Proteins co-purifying with a ubiquitination-site mutant of GFP-podocalyxin versus GFP alone in human PC3 cells

Podocalyxin (PODXL) is an apical sialomucin whose placement at the cell surface influences how cancer cells invade. In the 4K>R mutant, four lysines in the cytoplasmic tail of PODXL are changed to arginine, so that they can no longer be ubiquitinated. PC3 prostate cancer cells expressing GFP-tagged 4K>R PODXL or GFP alone were SILAC-labelled, and GFP-Trap pull-downs were compared by mass spectrometry to find proteins that bind the mutant.

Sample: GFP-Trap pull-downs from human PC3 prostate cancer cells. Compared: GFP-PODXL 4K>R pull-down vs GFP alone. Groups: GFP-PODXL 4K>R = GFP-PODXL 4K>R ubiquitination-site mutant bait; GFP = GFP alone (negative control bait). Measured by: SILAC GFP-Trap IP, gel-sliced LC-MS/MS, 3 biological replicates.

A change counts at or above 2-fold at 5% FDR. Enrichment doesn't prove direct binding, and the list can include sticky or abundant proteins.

Of 1586 proteins compared, 5 were enriched.

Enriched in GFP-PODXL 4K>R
PODXL  100x, 3/3 agree
NHERF2  30x, 3/3 agree
HSPA4L  7.7x, 3/3 agree
HSPA5  5.1x, 3/3 agree
CALR  2.7x, 3/3 agree

NHERF2, a PDZ scaffold that binds the C-terminus of PODXL, remains strongly enriched with the mutant bait. The ER chaperones BiP (HSPA5) and calreticulin, together with HSPA4L, also co-purify. This may reflect part of the mutant protein being held in the folding and secretory pathway.